Title: CUL2 Cullin 2, Chlorocebus sabaeus

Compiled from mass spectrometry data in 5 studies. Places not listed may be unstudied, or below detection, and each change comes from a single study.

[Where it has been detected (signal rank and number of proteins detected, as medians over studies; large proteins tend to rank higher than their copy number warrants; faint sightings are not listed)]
* Vero E6 cells; rank 1500 of 5100 (2 studies, 630 to 2400)
* Vero E6 cells (Chlorocebus sabaeus with Severe acute respiratory syndrome coronavirus 2); rank 2000 of 4300 (4 studies, 620 to 3100)
* COS-7 cells; rank 3000 of 7900 (1 study)